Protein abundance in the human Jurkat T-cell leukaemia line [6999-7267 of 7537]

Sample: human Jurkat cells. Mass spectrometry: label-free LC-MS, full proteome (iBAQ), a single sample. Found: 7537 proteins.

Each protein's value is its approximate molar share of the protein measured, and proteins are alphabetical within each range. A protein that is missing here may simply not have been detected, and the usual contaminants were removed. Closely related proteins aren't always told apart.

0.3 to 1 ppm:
* A6NNC1 (Putative POM121-like protein 1-like)
* ABLIM2 (Actin-binding LIM protein 2) [Q6H8Q1]
* ACOT11 (Acyl-coenzyme A thioesterase 11) [Q8WXI4]
* ACTR6 (Actin-related protein 6) [Q9GZN1]
* ADAM22 (Disintegrin and metalloproteinase domain-containing protein 22) [Q9P0K1]
* ADAP1 (Arf-GAP with dual PH domain-containing protein 1) [O75689]
* ADCK5 (Uncharacterized aarF domain-containing protein kinase 5) [Q3MIX3]
* ADGRG1 (Adhesion G-protein coupled receptor G1) [Q9Y653]
* AFF2 (AF4/FMR2 family member 2) [P51816]
* AHCTF1 (Protein ELYS) [Q8WYP5]
* ALDH3B1 (Aldehyde dehydrogenase family 3 member B1) [P43353]
* ALMS1 (Centrosome-associated protein ALMS1) [Q8TCU4]
* ALOX12 (Polyunsaturated fatty acid lipoxygenase ALOX12) [P18054]
* AMOT (Angiomotin) [Q4VCS5]
* ANKRD12 (Ankyrin repeat domain-containing protein 12) [Q6UB98]
* ANKS6 (Ankyrin repeat and SAM domain-containing protein 6) [Q68DC2]
* ANO10 (Anoctamin-10) [Q9NW15]
* ANTXR2 (Anthrax toxin receptor 2) [P58335]
* ANXA9 (Annexin A9) [O76027]
* APBA1 (Amyloid-beta A4 precursor protein-binding family A member 1) [Q02410]
* ARHGAP11A (Rho GTPase-activating protein 11A) [Q6P4F7]
* ARHGAP31 (Rho GTPase-activating protein 31) [Q2M1Z3]
* ARHGAP32 (Rho GTPase-activating protein 32) [A7KAX9]
* ARHGEF26 (Rho guanine nucleotide exchange factor 26) [Q96DR7]
* ARL13B (ADP-ribosylation factor-like protein 13B) [Q3SXY8]
* AS3MT (Arsenite methyltransferase) [Q9HBK9]
* ATN1 (Atrophin-1) [P54259]
* ATP5IF1 (ATPase inhibitor, mitochondrial) [Q9UII2]
* ATP8B1 (Phospholipid-transporting ATPase IC) [O43520]
* BAZ2A (Bromodomain adjacent to zinc finger domain protein 2A) [Q9UIF9]
* BLTP2 (Bridge-like lipid transfer protein family member 2) [Q14667]
* BLTP3B (Bridge-like lipid transfer protein family member 3B) [A0JNW5]
* CACNA1B (Voltage-dependent N-type calcium channel subunit alpha-1B) [Q00975]
* CALB2 (Calretinin) [P22676]
* CAMKV (CaM kinase-like vesicle-associated protein) [Q8NCB2]
* CCDC127 (Coiled-coil domain-containing protein 127) [Q96BQ5]
* CCDC82 (Coiled-coil domain-containing protein 82) [Q8N4S0]
* CCDC88C (Protein Daple) [Q9P219]
* CD55 (Complement decay-accelerating factor) [P08174]
* CDC42EP3 (Cdc42 effector protein 3) [Q9UKI2]
* CDCA7L (Cell division cycle-associated 7-like protein) [Q96GN5]
* CDH2 (Cadherin-2) [P19022]
* CELSR2 (Cadherin EGF LAG seven-pass G-type receptor 2) [Q9HCU4]
* CEP152 (Centrosomal protein of 152 kDa) [O94986]
* CEP295 (Centrosomal protein of 295 kDa) [Q9C0D2]
* CEP350 (Centrosome-associated protein 350) [Q5VT06]
* CHD9 (Chromodomain-helicase-DNA-binding protein 9) [Q3L8U1]
* CHN2 (Beta-chimaerin) [P52757]
* CLDND1 (Claudin domain-containing protein 1) [D6RC11]
* CLN3 (Battenin) [Q13286]
* CNTLN (Centlein) [Q9NXG0]
* CNTRL (Centriolin) [Q7Z7A1]
* COA1 (Cytochrome c oxidase assembly factor 1 homolog) [Q9GZY4]
* COL6A6 (Collagen alpha-6(VI) chain) [A6NMZ7]
* COQ3 (Ubiquinone biosynthesis O-methyltransferase, mitochondrial) [Q9NZJ6]
* CPNE7 (Copine-7) [Q9UBL6]
* CRY1 (Cryptochrome-1) [Q16526]
* CTSH (Pro-cathepsin H) [P09668]
* CTSS (Cathepsin S) [P25774]
* DCAF12 (DDB1- and CUL4-associated factor 12) [Q5T6F0]
* DCAF6 (DDB1- and CUL4-associated factor 6) [Q58WW2]
* DCLRE1A (DNA cross-link repair 1A protein) [Q6PJP8]
* DCUN1D3 (DCN1-like protein 3) [Q8IWE4]
* DCUN1D4 (DCN1-like protein 4) [Q92564]
* DENND2D (DENN domain-containing protein 2D) [Q9H6A0]
* DHX32 (Putative pre-mRNA-splicing factor ATP-dependent RNA helicase DHX32) [Q7L7V1]
* DIP2C (Disco-interacting protein 2 homolog C) [Q9Y2E4]
* DNAJC15 (DnaJ homolog subfamily C member 15) [Q9Y5T4]
* DOCK1 (Dedicator of cytokinesis protein 1) [Q14185]
* DPY19L1 (Protein C-mannosyl-transferase DPY19L1) [Q2PZI1]
* DSC2 (Desmocollin-2) [Q02487]
* DSTYK (Dual serine/threonine and tyrosine protein kinase) [Q6XUX3]
* DTNA (Dystrobrevin alpha) [Q9Y4J8]
* DUSP22 (Dual specificity protein phosphatase 22) [Q9NRW4]
* DYNC2H1 (Cytoplasmic dynein 2 heavy chain 1) [Q8NCM8]
* E9PPU0
* EEIG1 (Early estrogen-induced gene 1 protein) [Q5T9C2]
* EFCAB7 (EF-hand calcium-binding domain-containing protein 7) [A8K855]
* ELAPOR2 (Endosome-lysosome associated apoptosis and autophagy regulator family member 2) [H7C2N5]
* EPHB2 (Ephrin type-B receptor 2) [P29323]
* EXO1 (Exonuclease 1) [Q9UQ84]
* F2R (Proteinase-activated receptor 1) [P25116]
* FAM193A (Protein FAM193A) [P78312]
* FAM83H (Protein FAM83H) [Q6ZRV2]
* FANCB (Fanconi anemia group B protein) [Q8NB91]
* FBXO31 (F-box only protein 31) [Q5XUX0]
* FBXW8 (F-box/WD repeat-containing protein 8) [Q8N3Y1]
* FCHSD1 (F-BAR and double SH3 domains protein 1) [Q86WN1]
* FGD6 (FYVE, RhoGEF and PH domain-containing protein 6) [Q6ZV73]
* FGFR1 (Fibroblast growth factor receptor 1) [P11362]
* FKBP7 (Peptidyl-prolyl cis-trans isomerase FKBP7) [Q9Y680]
* FLNC (Filamin-C) [Q14315]
* FLT1 (Vascular endothelial growth factor receptor 1) [P17948]
* FOXN3 (Forkhead box protein N3) [O00409]
* FRMD3 (FERM domain-containing protein 3) [A2A2Y4]
* FRMD4A (FERM domain-containing protein 4A) [Q9P2Q2]
* GLUD2 (Glutamate dehydrogenase 2, mitochondrial) [P49448]
* GOLGA8R/GOLGA8Q/GOLGA8N/… (Golgin subfamily A member 8R) [I6L899]
* GON4L (GON-4-like protein) [Q3T8J9]
* GPC1 (Glypican-1) [P35052]
* GPR155 (Lysosomal cholesterol signaling protein) [Q7Z3F1]
* GRIP1 (Glutamate receptor-interacting protein 1) [Q9Y3R0]
* GUCY1A1 (Guanylate cyclase soluble subunit alpha-1) [Q02108]
* HABP2 (Factor VII-activating protease) [Q14520]
* HBP1 (HMG box-containing protein 1) [O60381]
* HELZ2 (3'-5' exoribonuclease HELZ2) [Q9BYK8]
* HEMK1 (MTRF1L release factor glutamine methyltransferase) [Q9Y5R4]
* HEXD (Hexosaminidase D) [Q8WVB3]
* HGSNAT (Heparan-alpha-glucosaminide N-acetyltransferase) [Q68CP4]
* HSH2D (Hematopoietic SH2 domain-containing protein) [Q96JZ2]
* HUS1 (Checkpoint protein HUS1) [O60921]
* IFRD2 (Interferon-related developmental regulator 2) [Q12894]
* IFT22 (Intraflagellar transport protein 22 homolog) [Q9H7X7]
* IGFBP4 (Insulin-like growth factor-binding protein 4) [P22692]
* IL3RA (Interleukin-3 receptor subunit alpha) [P26951]
* IQGAP3 (Ras GTPase-activating-like protein IQGAP3) [Q86VI3]
* IRF5 (Interferon regulatory factor 5) [Q13568]
* IRS2 (Insulin receptor substrate 2) [Q9Y4H2]
* IRX3 (Iroquois-class homeodomain protein IRX-3) [P78415]
* ITPRID2 (Protein ITPRID2) [P28290]
* ITPRIPL1 (Inositol 1,4,5-trisphosphate receptor-interacting protein-like 1) [Q6GPH6]
* JADE1 (Protein Jade-1) [Q6IE81]
* KALRN (Kalirin) [O60229]
* KAT2B (Histone acetyltransferase KAT2B) [Q92831]
* KCNMA1 (Calcium-activated potassium channel subunit alpha-1) [Q12791]
* KCTD15 (BTB/POZ domain-containing protein KCTD15) [Q96SI1]
* KIF1A (Kinesin-like protein KIF1A) [Q12756]
* KIF26B (Kinesin-like protein KIF26B) [Q2KJY2]
* KIF3C (Kinesin-like protein KIF3C) [O14782]
* KLHL26 (Kelch-like protein 26) [Q53HC5]
* LAMA5 (Laminin subunit alpha-5) [O15230]
* LARP1B (La-related protein 1B) [Q659C4]
* LMCD1 (LIM and cysteine-rich domains protein 1) [Q9NZU5]
* LNX2 (Ligand of Numb protein X 2) [Q8N448]
* LYST (Lysosomal-trafficking regulator) [Q99698]
* LZTS2 (Leucine zipper putative tumor suppressor 2) [Q9BRK4]
* MAOA (Amine oxidase [flavin-containing] A) [P21397]
* MAP3K5 (Mitogen-activated protein kinase kinase kinase 5) [Q99683]
* MAP7 (Ensconsin) [Q14244]
* MAP7D3 (MAP7 domain-containing protein 3) [Q8IWC1]
* MARCHF6 (E3 ubiquitin-protein ligase MARCHF6) [O60337]
* MARK4 (MAP/microtubule affinity-regulating kinase 4) [Q96L34]
* MARVELD2 (MARVEL domain-containing protein 2) [Q8N4S9]
* MAST1 (Microtubule-associated serine/threonine-protein kinase 1) [Q9Y2H9]
* MBD6 (Methyl-CpG-binding domain protein 6) [Q96DN6]
* MELTF (Melanotransferrin) [P08582]
* MSANTD2 (Myb/SANT-like DNA-binding domain-containing protein 2) [Q6P1R3]
* MTCL3 (Microtubule cross-linking factor 3) [Q5TF21]
* MTF2 (Metal-response element-binding transcription factor 2) [Q9Y483]
* MTRF1L (Peptide chain release factor 1-like, mitochondrial) [Q9UGC7]
* MTX3 (Metaxin-3) [Q5HYI7]
* MYCN (N-myc proto-oncogene protein) [P04198]
* MYO19 (Unconventional myosin-XIX) [Q96H55]
* MYT1 (Myelin transcription factor 1) [Q01538]
* N4BP2L1 (NEDD4-binding protein 2-like 1) [Q5TBK1]
* NACAD (NAC-alpha domain-containing protein 1) [O15069]
* NAV1 (Neuron navigator 1) [Q8NEY1]
* NCF1C/NCF1/NCF1B (Putative neutrophil cytosol factor 1C) [A8MVU1]
* NCR3LG1 (Natural cytotoxicity triggering receptor 3 ligand 1) [Q68D85]
* NDST2 (Bifunctional heparan sulfate N-deacetylase/N-sulfotransferase 2) [P52849]
* NEDD9 (Enhancer of filamentation 1) [Q14511]
* NFIX (Nuclear factor 1 X-type) [Q14938]
* NLK (Serine/threonine-protein kinase NLK) [Q9UBE8]
* NOL3 (Nucleolar protein 3) [O60936]
* NOTCH1 (Neurogenic locus notch homolog protein 1) [P46531]
* NPEPL1 (Probable aminopeptidase NPEPL1) [Q8NDH3]
* NR1H2 (Nuclear receptor subfamily 1 group H member 2) [M0R0K3]
* NXF3 (Nuclear RNA export factor 3) [Q9H4D5]
* PANX1 (Pannexin-1) [Q96RD7]
* PBLD (Phenazine biosynthesis-like domain-containing protein) [P30039]
* PBX3 (Pre-B-cell leukemia transcription factor 3) [P40426]
* PDSS1 (All trans-polyprenyl-diphosphate synthase PDSS1) [Q5T2R2]
* PHF20 (PHD finger protein 20) [Q9BVI0]
* PKD2 (Polycystin-2) [Q13563]
* PLPP6 (Polyisoprenoid diphosphate/phosphate phosphohydrolase PLPP6) [Q8IY26]
* PPFIBP2 (Liprin-beta-2) [Q8ND30]
* PPIP5K1 (Inositol hexakisphosphate and diphosphoinositol-pentakisphosphate kinase 1) [Q6PFW1]
* PPP1R15B (Protein phosphatase 1 regulatory subunit 15B) [Q5SWA1]
* PRAM1 (PML-RARA-regulated adapter molecule 1) [Q96QH2]
* PRELID1 (PRELI domain-containing protein 1, mitochondrial) [Q9Y255]
* PRKD1 (Serine/threonine-protein kinase D1) [Q15139]
* PTGR1 (Prostaglandin reductase 1) [Q14914]
* PYGM (Glycogen phosphorylase, muscle form) [P11217]
* RAB34 (Ras-related protein Rab-34) [Q9BZG1]
* RGL2 (Ral guanine nucleotide dissociation stimulator-like 2) [O15211]
* RIPOR1 (Rho family-interacting cell polarization regulator 1) [Q6ZS17]
* RLIG1 (RNA ligase 1) [Q8N999]
* RNF187 (E3 ubiquitin-protein ligase RNF187) [Q5TA31]
* RP9 (Retinitis pigmentosa 9 protein) [Q8TA86]
* RSF1 (Remodeling and spacing factor 1) [Q96T23]
* RTEL1 (Regulator of telomere elongation helicase 1) [Q9NZ71]
* SAMD9L (Sterile alpha motif domain-containing protein 9-like) [Q8IVG5]
* SATB2 (DNA-binding protein SATB2) [Q9UPW6]
* SCLT1 (Sodium channel and clathrin linker 1) [Q96NL6]
* SEMA3C (Semaphorin-3C) [Q99985]
* SERPINA12 (Serpin A12) [Q8IW75]
* SH3BP4 (SH3 domain-binding protein 4) [Q9P0V3]
* SH3BP5 (SH3 domain-binding protein 5) [O60239]
* SH3PXD2A (SH3 and PX domain-containing protein 2A) [Q5TCZ1]
* SHQ1 (Protein SHQ1 homolog) [Q6PI26]
* SHROOM3 (Protein Shroom3) [Q8TF72]
* SIRT7 (NAD-dependent protein deacetylase sirtuin-7) [Q9NRC8]
* SLC20A2 (Sodium-dependent phosphate transporter 2) [Q08357]
* SLC22A23 (Solute carrier family 22 member 23) [A1A5C7]
* SLC25A16 (Solute carrier family 25 member 16) [P16260]
* SLC25A37 (Mitoferrin-1) [Q9NYZ2]
* SLC37A4 (Glucose-6-phosphate exchanger SLC37A4) [O43826]
* SLC7A11 (Cystine/glutamate transporter) [Q9UPY5]
* SLC9A1 (Sodium/hydrogen exchanger 1) [P19634]
* SLX4 (Structure-specific endonuclease subunit SLX4) [Q8IY92]
* SMARCA1 (SWI/SNF-related matrix-associated actin-dependent regulator of chromatin subfamily A member 1) [P28370]
* SMARCD3 (SWI/SNF-related matrix-associated actin-dependent regulator of chromatin subfamily D member 3) [Q6STE5]
* SMURF2 (E3 ubiquitin-protein ligase SMURF2) [Q9HAU4]
* SORBS2 (Sorbin and SH3 domain-containing protein 2) [O94875]
* SOS2 (Son of sevenless homolog 2) [Q07890]
* SOX7 (Transcription factor SOX-7) [Q9BT81]
* SPECC1 (Cytospin-B) [Q5M775]
* SRGAP1 (SLIT-ROBO Rho GTPase-activating protein 1) [Q7Z6B7]
* SSH3 (Protein phosphatase Slingshot homolog 3) [Q8TE77]
* SUCO (SUN domain-containing ossification factor) [Q9UBS9]
* SYN1 (Synapsin-1) [P17600]
* SYNPO (Synaptopodin) [Q8N3V7]
* SZT2 (KICSTOR complex protein SZT2) [Q5T011]
* TBC1D30 (TBC1 domain family member 30) [Q9Y2I9]
* TCEAL4 (Transcription elongation factor A protein-like 4) [Q96EI5]
* TENM3 (Teneurin-3) [Q9P273]
* TFAP2C (Transcription factor AP-2 gamma) [Q92754]
* TFAP2D (Transcription factor AP-2-delta) [Q7Z6R9]
* THEMIS2 (Protein THEMIS2) [Q5TEJ8]
* TIAM1 (Rho guanine nucleotide exchange factor TIAM1) [Q13009]
* TIMM21 (Mitochondrial import inner membrane translocase subunit Tim21) [Q9BVV7]
* TMEM104 (Transmembrane protein 104) [Q8NE00]
* TMEM135 (Transmembrane protein 135) [Q86UB9]
* TMEM59 (Transmembrane protein 59) [Q9BXS4]
* TMEM94 (Transmembrane protein 94) [Q12767]
* TNIK (TRAF2 and NCK-interacting protein kinase) [Q9UKE5]
* TNRC6A (Trinucleotide repeat-containing gene 6A protein) [Q8NDV7]
* TPST1 (Protein-tyrosine sulfotransferase 1) [O60507]
* TRIM15 (E3 ubiquitin-protein ligase TRIM15) [Q9C019]
* TRIM67 (Tripartite motif-containing protein 67) [F8W8C1]
* TRMT12 (tRNA wybutosine-synthesizing protein 2 homolog) [Q53H54]
* TRPS1 (Zinc finger transcription factor Trps1) [Q9UHF7]
* TTC17 (Tetratricopeptide repeat protein 17) [Q96AE7]
* TTC7A (Tetratricopeptide repeat protein 7A) [Q9ULT0]
* TUFT1 (Tuftelin) [Q9NNX1]
* TXNDC11 (Thioredoxin domain-containing protein 11) [Q6PKC3]
* TXNDC16 (Thioredoxin domain-containing protein 16) [Q9P2K2]
* UBE2J1 (Ubiquitin-conjugating enzyme E2 J1) [Q9Y385]
* UBE2Q2 (Ubiquitin-conjugating enzyme E2 Q2) [Q8WVN8]
* UPK3BL1/UPK3BL2 (Uroplakin-3b-like protein 1) [B0FP48]
* VASN (Vasorin) [Q6EMK4]
* VRK2 (Serine/threonine-protein kinase VRK2) [Q86Y07]
* XXYLT1 (Xyloside xylosyltransferase 1) [Q8NBI6]
* YY1AP1 (YY1-associated protein 1) [Q9H869]
* ZBTB39 (Zinc finger and BTB domain-containing protein 39) [O15060]
* ZFYVE26 (Zinc finger FYVE domain-containing protein 26) [Q68DK2]
* ZFYVE9 (Zinc finger FYVE domain-containing protein 9) [O95405]
* ZMYM6 (Zinc finger MYM-type protein 6) [O95789]
* ZNF131 (Zinc finger protein 131) [P52739]
* ZNF292 (Zinc finger protein 292) [O60281]
* ZNF512 (Zinc finger protein 512) [Q96ME7]
* ZNF561 (Zinc finger protein 561) [Q8N587]
* ZNF616 (Zinc finger protein 616) [Q08AN1]
* ZNF618 (Zinc finger protein 618) [Q5T7W0]
* ZNF623 (Zinc finger protein 623) [O75123]
* ZNF644 (Zinc finger protein 644) [Q9H582]
* ZNF668 (Zinc finger protein 668) [Q96K58]
* ZNF704 (Zinc finger protein 704) [Q6ZNC4]
* ZNF773 (Zinc finger protein 773) [Q6PK81]